nipsnap3a – Nipsnap homolog 3A (C. elegans), Danio rerio [F1QWR0]

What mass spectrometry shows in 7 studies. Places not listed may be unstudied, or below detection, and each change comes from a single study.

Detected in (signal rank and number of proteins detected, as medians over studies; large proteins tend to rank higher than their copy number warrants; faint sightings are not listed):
ventricle | no. 530 of 5000 (1 study)
heart | no. 400 of 1200 (1 study)
atrium | no. 990 of 5300 (1 study)
embryo | no. 860 of 3800 (1 study)
larval trunk | no. 1900 of 5700 (1 study)
liver | no. 2300 of 5200 (1 study)
PAC2 cells | no. 3700 of 6400 (1 study)

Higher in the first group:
day 14 (stationary phase) vs day 8 (exponential phase), in zebrafish PAC2 embryonic cell line cultured cells: 1.6-fold (n=4)

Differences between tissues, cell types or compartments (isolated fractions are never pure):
lens nucleus vs lens cortex, in lens of adult wild-type AB zebrafish: 2-fold higher (n=3)